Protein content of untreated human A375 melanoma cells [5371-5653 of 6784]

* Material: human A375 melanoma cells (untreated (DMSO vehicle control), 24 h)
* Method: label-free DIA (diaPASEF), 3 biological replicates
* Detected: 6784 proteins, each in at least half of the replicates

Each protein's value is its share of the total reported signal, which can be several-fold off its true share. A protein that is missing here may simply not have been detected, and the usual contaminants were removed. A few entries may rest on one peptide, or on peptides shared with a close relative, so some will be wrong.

| rank | gene | accession | protein name | abundance (ppm) |
| --- | --- | --- | --- | --- |
| 5371 | LPCAT3 | Q6P1A2 | Lysophospholipid acyltransferase 5 | 14 |
| 5372 | RPL22L1 | Q6P5R6 | Ribosomal protein eL22-like | 14 |
| 5373 | LPGAT1 | Q92604 | Acyl-CoA:lysophosphatidylglycerol acyltransferase 1 | 14 |
| 5374 | TSC1 | Q92574 | Hamartin | 14 |
| 5375 | NDUFV3 | P56181 | NADH dehydrogenase [ubiquinone] flavoprotein 3, mitochondrial | 14 |
| 5376 | LDB1 | Q86U70 | LIM domain-binding protein 1 | 14 |
| 5377 | CCDC88A | Q3V6T2 | Girdin | 14 |
| 5378 | UBP1 | Q9NZI7 | Upstream-binding protein 1 | 14 |
| 5379 | FAM120B | Q96EK7 | Constitutive coactivator of peroxisome proliferator-activated receptor gamma | 14 |
| 5380 | ZCCHC7 | Q8N3Z6 | Zinc finger CCHC domain-containing protein 7 | 14 |
| 5381 | CNOT8 | Q9UFF9 | CCR4-NOT transcription complex subunit 8 | 14 |
| 5382 | ANKRD52 | Q8NB46 | Serine/threonine-protein phosphatase 6 regulatory ankyrin repeat subunit C | 14 |
| 5383 | CLEC2B | Q92478 | C-type lectin domain family 2 member B | 14 |
| 5384 | TMEM51 | Q9NW97 | Transmembrane protein 51 | 14 |
| 5385 | SLC25A1 | P53007 | Tricarboxylate transport protein, mitochondrial | 14 |
| 5386 | MYO19 | Q96H55 | Unconventional myosin-XIX | 14 |
| 5387 | ARMC5 | Q96C12 | Armadillo repeat-containing protein 5 | 14 |
| 5388 | DHDH | Q9UQ10 | Trans-1,2-dihydrobenzene-1,2-diol dehydrogenase | 14 |
| 5389 | SLITRK6 | Q9H5Y7 | SLIT and NTRK-like protein 6 | 14 |
| 5390 | MLPH | Q9BV36 | Melanophilin | 14 |
| 5391 | RPF1 | Q9H9Y2 | Ribosome production factor 1 | 14 |
| 5392 | SETD1B | Q9UPS6 | Histone-lysine N-methyltransferase SETD1B | 14 |
| 5393 | ITFG1 | Q8TB96 | T-cell immunomodulatory protein | 14 |
| 5394 | MRPL57 | Q9BQC6 | Large ribosomal subunit protein mL63 | 14 |
| 5395 | BOLA1 | Q9Y3E2 | BolA-like protein 1 | 14 |
| 5396 | NDUFA3 | O95167 | NADH dehydrogenase [ubiquinone] 1 alpha subcomplex subunit 3 | 14 |
| 5397 | TRAF3IP1 | Q8TDR0 | TRAF3-interacting protein 1 | 14 |
| 5398 | SCAF4 | O95104 | SR-related and CTD-associated factor 4 | 14 |
| 5399 | MISP | Q8IVT2 | Mitotic interactor and substrate of PLK1 | 14 |
| 5400 | COX20 | Q5RI15 | Cytochrome c oxidase assembly protein COX20, mitochondrial | 14 |
| 5401 | RILPL1 | Q5EBL4 | RILP-like protein 1 | 14 |
| 5402 | TRAPPC13 | A5PLN9 | Trafficking protein particle complex subunit 13 | 14 |
| 5403 | ARMC9 | Q7Z3E5 | LisH domain-containing protein ARMC9 | 14 |
| 5404 | TAF5L | O75529 | TAF5-like RNA polymerase II p300/CBP-associated factor-associated factor 65 kDa subunit 5L | 14 |
| 5405 | TSPYL1 | Q9H0U9 | Testis-specific Y-encoded-like protein 1 | 14 |
| 5406 | MEF2A | Q02078 | Myocyte-specific enhancer factor 2A | 14 |
| 5407 | RASSF8 | Q8NHQ8 | Ras association domain-containing protein 8 | 14 |
| 5408 | CASP4 | P49662 | Caspase-4 | 13 |
| 5409 | ARG2 | P78540 | Arginase-2, mitochondrial | 13 |
| 5410 | RALBP1 | Q15311 | RalA-binding protein 1 | 13 |
| 5411 | RGS3 | P49796 | Regulator of G-protein signaling 3 | 13 |
| 5412 | INO80 | Q9ULG1 | Chromatin-remodeling ATPase INO80 | 13 |
| 5413 | NAGLU | P54802 | Alpha-N-acetylglucosaminidase | 13 |
| 5414 | PRKAR1B | P31321 | cAMP-dependent protein kinase type I-beta regulatory subunit | 13 |
| 5415 | DPYSL4 | O14531 | Dihydropyrimidinase-related protein 4 | 13 |
| 5416 | EXOC6B | Q9Y2D4 | Exocyst complex component 6B | 13 |
| 5417 | TGS1 | Q96RS0 | Trimethylguanosine synthase | 13 |
| 5418 | CHD3 | Q12873 | Chromodomain-helicase-DNA-binding protein 3 | 13 |
| 5419 | TBPL1 | P62380 | TATA box-binding protein-like 1 | 13 |
| 5420 | DNAJC14 | Q6Y2X3 | DnaJ homolog subfamily C member 14 | 13 |
| 5421 | COX16 | Q9P0S2 | Cytochrome c oxidase assembly protein COX16 homolog, mitochondrial | 13 |
| 5422 | CRADD | P78560 | Death domain-containing protein CRADD | 13 |
| 5423 | CCNB1 | P14635 | G2/mitotic-specific cyclin-B1 | 13 |
| 5424 | PFKFB2 | O60825 | 6-phosphofructo-2-kinase/fructose-2,6-bisphosphatase 2 | 13 |
| 5425 | NTMT1 | Q9BV86 | N-terminal Xaa-Pro-Lys N-methyltransferase 1 | 13 |
| 5426 | MRPS21 | P82921 | Small ribosomal subunit protein bS21m | 13 |
| 5427 | WDR81 | Q562E7 | WD repeat-containing protein 81 | 13 |
| 5428 | YBEY | P58557 | Endoribonuclease YbeY | 13 |
| 5429 | CBR4 | Q8N4T8 | 3-oxoacyl-[acyl-carrier-protein] reductase | 13 |
| 5430 | MFN1 | Q8IWA4 | Mitofusin-1 | 13 |
| 5431 | LTO1 | Q8WV07 | Protein LTO1 homolog | 13 |
| 5432 | INPP4B | O15327 | Inositol polyphosphate 4-phosphatase type II | 13 |
| 5433 | KIF3B | O15066 | Kinesin-like protein KIF3B | 13 |
| 5434 | ATP9A | O75110 | Probable phospholipid-transporting ATPase IIA | 13 |
| 5435 | CCDC71L | Q8N9Z2 | Coiled-coil domain-containing protein 71L | 13 |
| 5436 | C14orf119 | Q9NWQ9 | Uncharacterized protein C14orf119 | 13 |
| 5437 | ATXN1L | P0C7T5 | Ataxin-1-like | 13 |
| 5438 | RAB1B | Q9H0U4 | Ras-related protein Rab-1B | 13 |
| 5439 | TEAD1 | P28347 | Transcriptional enhancer factor TEF-1 | 13 |
| 5440 | MYO5B | Q9ULV0 | Unconventional myosin-Vb | 13 |
| 5441 | PTPRK | Q15262 | Receptor-type tyrosine-protein phosphatase kappa | 13 |
| 5442 | KRIT1 | O00522 | Krev interaction trapped protein 1 | 13 |
| 5443 | SIPA1 | Q96FS4 | Signal-induced proliferation-associated protein 1 | 13 |
| 5444 | GFM2 | Q969S9 | Ribosome-releasing factor 2, mitochondrial | 13 |
| 5445 | KIF27 | Q86VH2 | Kinesin-like protein KIF27 | 13 |
| 5446 | TUT7 | Q5VYS8 | Terminal uridylyltransferase 7 | 13 |
| 5447 | CLDN12 | P56749 | Claudin-12 | 13 |
| 5448 | C2CD5 | Q86YS7 | C2 domain-containing protein 5 | 13 |
| 5449 | DOP1B | Q9Y3R5 | Protein DOP1B | 13 |
| 5450 | SFXN2 | Q96NB2 | Sideroflexin-2 | 13 |
| 5451 | TTC13 | Q8NBP0 | Tetratricopeptide repeat protein 13 | 13 |
| 5452 | DUSP4 | Q13115 | Dual specificity protein phosphatase 4 | 13 |
| 5453 | DCTN6 | O00399 | Dynactin subunit 6 | 13 |
| 5454 | S100P | P25815 | Protein S100-P | 13 |
| 5455 | COQ3 | Q9NZJ6 | Ubiquinone biosynthesis O-methyltransferase, mitochondrial | 13 |
| 5456 | RND3 | P61587 | Rho-related GTP-binding protein RhoE | 13 |
| 5457 | ACOX1 | Q15067 | Peroxisomal acyl-coenzyme A oxidase 1 | 13 |
| 5458 | SHOC2 | Q9UQ13 | Leucine-rich repeat protein SHOC-2 | 13 |
| 5459 | B3GLCT | Q6Y288 | Beta-1,3-glucosyltransferase | 13 |
| 5460 | KLHL42 | Q9P2K6 | Kelch-like protein 42 | 13 |
| 5461 | RPAP1 | Q9BWH6 | RNA polymerase II-associated protein 1 | 13 |
| 5462 | PPP2CB | P62714 | Serine/threonine-protein phosphatase 2A catalytic subunit beta isoform | 13 |
| 5463 | GSTZ1 | O43708 | Maleylacetoacetate isomerase | 13 |
| 5464 | NAPEPLD | Q6IQ20 | N-acyl-phosphatidylethanolamine-hydrolyzing phospholipase D | 13 |
| 5465 | PDE3A | Q14432 | cGMP-inhibited 3',5'-cyclic phosphodiesterase 3A | 13 |
| 5466 | SNX16 | P57768 | Sorting nexin-16 | 13 |
| 5467 | BTBD2 | Q9BX70 | BTB/POZ domain-containing protein 2 | 13 |
| 5468 | ZNF639 | Q9UID6 | Zinc finger protein 639 | 13 |
| 5469 | POR | P16435 | NADPH--cytochrome P450 reductase | 13 |
| 5470 | MAP3K7 | O43318 | Mitogen-activated protein kinase kinase kinase 7 | 13 |
| 5471 | PPP4R1 | Q8TF05 | Serine/threonine-protein phosphatase 4 regulatory subunit 1 | 13 |
| 5472 | MIB1 | Q86YT6 | E3 ubiquitin-protein ligase MIB1 | 13 |
| 5473 | SAMD9 | Q5K651 | Sterile alpha motif domain-containing protein 9 | 13 |
| 5474 | TDP2 | O95551 | Tyrosyl-DNA phosphodiesterase 2 | 13 |
| 5475 | ATXN7 | O15265 | Ataxin-7 | 13 |
| 5476 | LIN54 | Q6MZP7 | Protein lin-54 homolog | 13 |
| 5477 | MARS2 | Q96GW9 | Methionine--tRNA ligase, mitochondrial | 13 |
| 5478 | CHID1 | Q9BWS9 | Chitinase domain-containing protein 1 | 13 |
| 5479 | RALGAPB | Q86X10 | Ral GTPase-activating protein subunit beta | 13 |
| 5480 | JUN | P05412 | Transcription factor Jun | 13 |
| 5481 | EPB41L1 | Q9H4G0 | Band 4.1-like protein 1 | 13 |
| 5482 | AGRN | O00468 | Agrin | 13 |
| 5483 | PPL | O60437 | Periplakin | 13 |
| 5484 | FPGS | Q05932 | Folylpolyglutamate synthase, mitochondrial | 13 |
| 5485 | FN1 | P02751 | Fibronectin | 13 |
| 5486 | PLEKHA1 | Q9HB21 | Pleckstrin homology domain-containing family A member 1 | 13 |
| 5487 | EXTL2 | Q9UBQ6 | Exostosin-like 2 | 13 |
| 5488 | EMC8 | O43402 | ER membrane protein complex subunit 8 | 13 |
| 5489 | TANGO6 | Q9C0B7 | Transport and Golgi organization protein 6 homolog | 13 |
| 5490 | PTEN | P60484 | Phosphatidylinositol 3,4,5-trisphosphate 3-phosphatase and dual-specificity protein phosphatase PTEN | 13 |
| 5491 | EIF2AK3 | Q9NZJ5 | Eukaryotic translation initiation factor 2-alpha kinase 3 | 13 |
| 5492 | SIX4 | Q9UIU6 | Homeobox protein SIX4 | 13 |
| 5493 | CD40 | P25942 | Tumor necrosis factor receptor superfamily member 5 | 13 |
| 5494 | FAM117B | Q6P1L5 | Protein FAM117B | 13 |
| 5495 | SESN2 | P58004 | Sestrin-2 | 13 |
| 5496 | TYK2 | P29597 | Non-receptor tyrosine-protein kinase TYK2 | 13 |
| 5497 | IER3IP1 | Q9Y5U9 | Immediate early response 3-interacting protein 1 | 13 |
| 5498 | PAN2 | Q504Q3 | PAN2-PAN3 deadenylation complex catalytic subunit PAN2 | 13 |
| 5499 | ZWILCH | Q9H900 | Protein zwilch homolog | 13 |
| 5500 | UGGT2 | Q9NYU1 | UDP-glucose:glycoprotein glucosyltransferase 2 | 13 |
| 5501 | IGFBP2 | P18065 | Insulin-like growth factor-binding protein 2 | 13 |
| 5502 | TYW3 | Q6IPR3 | tRNA wybutosine-synthesizing protein 3 homolog | 13 |
| 5503 | PSMB9 | P28065 | Proteasome subunit beta type-9 | 13 |
| 5504 | GTPBP3 | Q969Y2 | 5-taurinomethyluridine-[tRNA] synthase subunit GTPB3, mitochondrial | 13 |
| 5505 | MADD | Q8WXG6 | MAP kinase-activating death domain protein | 13 |
| 5506 | BAHD1 | Q8TBE0 | Bromo adjacent homology domain-containing 1 protein | 13 |
| 5507 | GPCPD1 | Q9NPB8 | Glycerophosphocholine phosphodiesterase GPCPD1 | 13 |
| 5508 | KXD1 | Q9BQD3 | KxDL motif-containing protein 1 | 13 |
| 5509 | KRCC1 | Q9NPI7 | Lysine-rich coiled-coil protein 1 | 13 |
| 5510 | BUD23 | O43709 | 18S rRNA (guanine-N(7))-methyltransferase | 13 |
| 5511 | FUNDC2 | Q9BWH2 | FUN14 domain-containing protein 2 | 13 |
| 5512 | PALM | O75781 | Paralemmin-1 | 13 |
| 5513 | DDX19B | Q9UMR2 | ATP-dependent RNA helicase DDX19B | 13 |
| 5514 | RETREG1 | Q9H6L5 | Reticulophagy regulator 1 | 13 |
| 5515 | CASP9 | P55211 | Caspase-9 | 13 |
| 5516 | RSBN1L | Q6PCB5 | Lysine-specific demethylase RSBN1L | 13 |
| 5517 | VPS35L | Q7Z3J2 | VPS35 endosomal protein-sorting factor-like | 13 |
| 5518 | DBT | P11182 | Lipoamide acyltransferase component of branched-chain alpha-keto acid dehydrogenase complex, mitochondrial | 13 |
| 5519 | CASP8 | Q14790 | Caspase-8 | 12 |
| 5520 | DHX40 | Q8IX18 | Probable ATP-dependent RNA helicase DHX40 | 12 |
| 5521 | BCL3 | P20749 | B-cell lymphoma 3 protein | 12 |
| 5522 | HSDL1 | Q3SXM5 | Inactive hydroxysteroid dehydrogenase-like protein 1 | 12 |
| 5523 | GON4L | Q3T8J9 | GON-4-like protein | 12 |
| 5524 | BRI3BP | Q8WY22 | BRI3-binding protein | 12 |
| 5525 | USP3 | Q9Y6I4 | Ubiquitin carboxyl-terminal hydrolase 3 | 12 |
| 5526 | NF1 | P21359 | Neurofibromin | 12 |
| 5527 | RHPN2 | Q8IUC4 | Rhophilin-2 | 12 |
| 5528 | RAB29 | O14966 | Ras-related protein Rab-7L1 | 12 |
| 5529 | BCKDK | O14874 | Branched-chain alpha-ketoacid dehydrogenase kinase | 12 |
| 5530 | HSD17B11 | Q8NBQ5 | Estradiol 17-beta-dehydrogenase 11 | 12 |
| 5531 | HLA-DMB | P28068 | HLA class II histocompatibility antigen, DM beta chain | 12 |
| 5532 | MOSPD2 | Q8NHP6 | Motile sperm domain-containing protein 2 | 12 |
| 5533 | BRD1 | O95696 | Bromodomain-containing protein 1 | 12 |
| 5534 | ZMYM5 | Q9UJ78 | Zinc finger MYM-type protein 5 | 12 |
| 5535 | OSGEP | Q9NPF4 | tRNA N6-adenosine threonylcarbamoyltransferase | 12 |
| 5536 | SAP30 | O75446 | Histone deacetylase complex subunit SAP30 | 12 |
| 5537 | TEFM | Q96QE5 | Transcription elongation factor, mitochondrial | 12 |
| 5538 | ST8SIA4 | Q92187 | CMP-N-acetylneuraminate-poly-alpha-2,8-sialyltransferase | 12 |
| 5539 | PEX13 | Q92968 | Peroxisomal membrane protein PEX13 | 12 |
| 5540 | SGSH | P51688 | N-sulphoglucosamine sulphohydrolase | 12 |
| 5541 | POM121 | Q96HA1 | Nuclear envelope pore membrane protein POM 121 | 12 |
| 5542 | SORT1 | Q99523 | Sortilin | 12 |
| 5543 | GNPAT | O15228 | Dihydroxyacetone phosphate acyltransferase | 12 |
| 5544 | PRKCA | P17252 | Protein kinase C alpha type | 12 |
| 5545 | N4BP2L2 | Q92802 | NEDD4-binding protein 2-like 2 | 12 |
| 5546 | BCS1L | Q9Y276 | Mitochondrial chaperone BCS1 | 12 |
| 5547 | ARNT2 | Q9HBZ2 | Aryl hydrocarbon receptor nuclear translocator 2 | 12 |
| 5548 | INTS5 | Q6P9B9 | Integrator complex subunit 5 | 12 |
| 5549 | RNASEH1 | O60930 | Ribonuclease H1 | 12 |
| 5550 | APAF1 | O14727 | Apoptotic protease-activating factor 1 | 12 |
| 5551 | FABP7 | O15540 | Fatty acid-binding protein, brain | 12 |
| 5552 | DENND6A | Q8IWF6 | Protein DENND6A | 12 |
| 5553 | ETV3 | P41162 | ETS translocation variant 3 | 12 |
| 5554 | ACTR8 | Q9H981 | Actin-related protein 8 | 12 |
| 5555 | CEP83 | Q9Y592 | Centrosomal protein of 83 kDa | 12 |
| 5556 | SKIL | P12757 | Ski-like protein | 12 |
| 5557 | TRAPPC6B | Q86SZ2 | Trafficking protein particle complex subunit 6B | 12 |
| 5558 | BTD | P43251 | Biotinidase | 12 |
| 5559 | ACOX3 | O15254 | Peroxisomal acyl-coenzyme A oxidase 3 | 12 |
| 5560 | CLIP4 | Q8N3C7 | CAP-Gly domain-containing linker protein 4 | 12 |
| 5561 | ANKS3 | Q6ZW76 | Ankyrin repeat and SAM domain-containing protein 3 | 12 |
| 5562 | AIDA | Q96BJ3 | Axin interactor, dorsalization-associated protein | 12 |
| 5563 | SH2B1 | Q9NRF2 | SH2B adapter protein 1 | 12 |
| 5564 | AFDN | P55196 | Afadin | 12 |
| 5565 | AP4M1 | O00189 | AP-4 complex subunit mu-1 | 12 |
| 5566 | HAUS2 | Q9NVX0 | HAUS augmin-like complex subunit 2 | 12 |
| 5567 | P3H3 | Q8IVL6 | Prolyl 3-hydroxylase 3 | 12 |
| 5568 | RB1CC1 | Q8TDY2 | RB1-inducible coiled-coil protein 1 | 12 |
| 5569 | EAF1 | Q96JC9 | ELL-associated factor 1 | 12 |
| 5570 | MRPL28 | Q13084 | Large ribosomal subunit protein bL28m | 12 |
| 5571 | NFE2L1 | Q14494 | Endoplasmic reticulum membrane sensor NFE2L1 | 12 |
| 5572 | CACUL1 | Q86Y37 | CDK2-associated and cullin domain-containing protein 1 | 12 |
| 5573 | RNASEH2B | Q5TBB1 | Ribonuclease H2 subunit B | 12 |
| 5574 | GAB1 | Q13480 | GRB2-associated-binding protein 1 | 12 |
| 5575 | TAF6L | Q9Y6J9 | TAF6-like RNA polymerase II p300/CBP-associated factor-associated factor 65 kDa subunit 6L | 12 |
| 5576 | XPA | P23025 | DNA repair protein complementing XP-A cells | 12 |
| 5577 | PJA1 | Q8NG27 | E3 ubiquitin-protein ligase Praja-1 | 12 |
| 5578 | SELENOO | Q9BVL4 | Protein adenylyltransferase SelO, mitochondrial | 12 |
| 5579 | TRIM26 | Q12899 | Tripartite motif-containing protein 26 | 12 |
| 5580 | ORAI1 | Q96D31 | Calcium release-activated calcium channel protein 1 | 12 |
| 5581 | E2F3 | O00716 | Transcription factor E2F3 | 12 |
| 5582 | MGMT | P16455 | Methylated-DNA--protein-cysteine methyltransferase | 12 |
| 5583 | ADGRG6 | Q86SQ4 | Adhesion G-protein coupled receptor G6 | 12 |
| 5584 | WDR11 | Q9BZH6 | WD repeat-containing protein 11 | 12 |
| 5585 | ATAT1 | Q5SQI0 | Alpha-tubulin N-acetyltransferase 1 | 12 |
| 5586 | CDCP1 | Q9H5V8 | CUB domain-containing protein 1 | 12 |
| 5587 | EMSY | Q7Z589 | BRCA2-interacting transcriptional repressor EMSY | 12 |
| 5588 | TBC1D23 | Q9NUY8 | TBC1 domain family member 23 | 12 |
| 5589 | CBS | P35520 | Cystathionine beta-synthase | 12 |
| 5590 | HMGXB4 | Q9UGU5 | HMG domain-containing protein 4 | 12 |
| 5591 | DMTF1 | Q9Y222 | Cyclin-D-binding Myb-like transcription factor 1 | 12 |
| 5592 | SURF1 | Q15526 | Surfeit locus protein 1 | 12 |
| 5593 | MSANTD2 | Q6P1R3 | Myb/SANT-like DNA-binding domain-containing protein 2 | 12 |
| 5594 | POGLUT3 | Q7Z4H8 | Protein O-glucosyltransferase 3 | 12 |
| 5595 | SLC35B2 | Q8TB61 | Adenosine 3'-phospho 5'-phosphosulfate transporter 1 | 12 |
| 5596 | PARP14 | Q460N5 | Protein mono-ADP-ribosyltransferase PARP14 | 12 |
| 5597 | TOP3A | Q13472 | DNA topoisomerase 3-alpha | 12 |
| 5598 | INPP5B | P32019 | Type II inositol 1,4,5-trisphosphate 5-phosphatase | 12 |
| 5599 | MLLT3 | P42568 | Protein AF-9 | 12 |
| 5600 | AKR1C2 | P52895 | Aldo-keto reductase family 1 member C2 | 12 |
| 5601 | YEATS2 | Q9ULM3 | YEATS domain-containing protein 2 | 12 |
| 5602 | HERC4 | Q5GLZ8 | Probable E3 ubiquitin-protein ligase HERC4 | 12 |
| 5603 | OBI1 | Q5W0B1 | ORC ubiquitin ligase 1 | 12 |
| 5604 | ITGAM | P11215 | Integrin alpha-M | 12 |
| 5605 | THAP4 | Q8WY91 | Peroxynitrite isomerase THAP4 | 12 |
| 5606 | PHKG2 | P15735 | Phosphorylase b kinase gamma catalytic chain, liver/testis isoform | 12 |
| 5607 | STAT2 | P52630 | Signal transducer and activator of transcription 2 | 12 |
| 5608 | ANKMY2 | Q8IV38 | Ankyrin repeat and MYND domain-containing protein 2 | 12 |
| 5609 | DDR2 | Q16832 | Discoidin domain-containing receptor 2 | 12 |
| 5610 | RAB3A | P20336 | Ras-related protein Rab-3A | 12 |
| 5611 | NME6 | O75414 | Nucleoside diphosphate kinase 6 | 12 |
| 5612 | RARS2 | Q5T160 | Probable arginine--tRNA ligase, mitochondrial | 12 |
| 5613 | MED24 | O75448 | Mediator of RNA polymerase II transcription subunit 24 | 12 |
| 5614 | RER1 | O15258 | Protein RER1 | 12 |
| 5615 | MSRB2 | Q9Y3D2 | Methionine-R-sulfoxide reductase B2, mitochondrial | 12 |
| 5616 | HS2ST1 | Q7LGA3 | Heparan sulfate 2-O-sulfotransferase 1 | 12 |
| 5617 | SNTB1 | Q13884 | Beta-1-syntrophin | 12 |
| 5618 | ZNF592 | Q92610 | Zinc finger protein 592 | 12 |
| 5619 | MTERF3 | Q96E29 | Transcription termination factor 3, mitochondrial | 12 |
| 5620 | AAGAB | Q6PD74 | Alpha- and gamma-adaptin-binding protein p34 | 12 |
| 5621 | RCC1L | Q96I51 | RCC1-like G exchanging factor-like protein | 12 |
| 5622 | PRKD2 | Q9BZL6 | Serine/threonine-protein kinase D2 | 12 |
| 5623 | ATPAF1 | Q5TC12 | ATP synthase mitochondrial F1 complex assembly factor 1 | 12 |
| 5624 | B4GALT1 | P15291 | Beta-1,4-galactosyltransferase 1 | 12 |
| 5625 | TTC33 | Q6PID6 | Tetratricopeptide repeat protein 33 | 12 |
| 5626 | SEPSECS | Q9HD40 | O-phosphoseryl-tRNA(Sec) selenium transferase | 12 |
| 5627 | PRKCI | P41743 | Protein kinase C iota type | 12 |
| 5628 | RAB23 | Q9ULC3 | Ras-related protein Rab-23 | 12 |
| 5629 | HSD17B8 | Q92506 | (3R)-3-hydroxyacyl-CoA dehydrogenase | 12 |
| 5630 | MCM3AP | O60318 | Germinal-center associated nuclear protein | 12 |
| 5631 | DYNLT3 | P51808 | Dynein light chain Tctex-type 3 | 12 |
| 5632 | VSIR | Q9H7M9 | V-type immunoglobulin domain-containing suppressor of T-cell activation | 12 |
| 5633 | CSTF1 | Q05048 | Cleavage stimulation factor subunit 1 | 12 |
| 5634 | FOXRED1 | Q96CU9 | FAD-dependent oxidoreductase domain-containing protein 1 | 12 |
| 5635 | SHFL | Q9NUL5 | Shiftless antiviral inhibitor of ribosomal frameshifting protein | 12 |
| 5636 | CTU1 | Q7Z7A3 | Cytoplasmic tRNA 2-thiolation protein 1 | 12 |
| 5637 | ERCC2 | P18074 | General transcription and DNA repair factor IIH helicase subunit XPD | 12 |
| 5638 | GUF1 | Q8N442 | Translation factor GUF1, mitochondrial | 12 |
| 5639 | CDC45 | O75419 | Cell division control protein 45 homolog | 12 |
| 5640 | UCK1 | Q9HA47 | Uridine-cytidine kinase 1 | 12 |
| 5641 | GTF2H4 | Q92759 | General transcription factor IIH subunit 4 | 12 |
| 5642 | MFGE8 | Q08431 | Lactadherin | 12 |
| 5643 | PIGU | Q9H490 | GPI-anchor transamidase component PIGU | 12 |
| 5644 | SEC14L2 | O76054 | SEC14-like protein 2 | 12 |
| 5645 | LAMB2 | P55268 | Laminin subunit beta-2 | 12 |
| 5646 | TIMP2 | P16035 | Metalloproteinase inhibitor 2 | 12 |
| 5647 | SEC24D | O94855 | Protein transport protein Sec24D | 12 |
| 5648 | CHST10 | O43529 | Carbohydrate sulfotransferase 10 | 12 |
| 5649 | NEK9 | Q8TD19 | Serine/threonine-protein kinase Nek9 | 12 |
| 5650 | SMG9 | Q9H0W8 | Nonsense-mediated mRNA decay factor SMG9 | 11 |
| 5651 | KLHL21 | Q9UJP4 | Kelch-like protein 21 | 11 |
| 5652 | SMAD2 | Q15796 | Mothers against decapentaplegic homolog 2 | 11 |
| 5653 | KRTCAP2 | Q8N6L1 | Dolichyl-diphosphooligosaccharide--protein glycosyltransferase subunit KCP2 | 11 |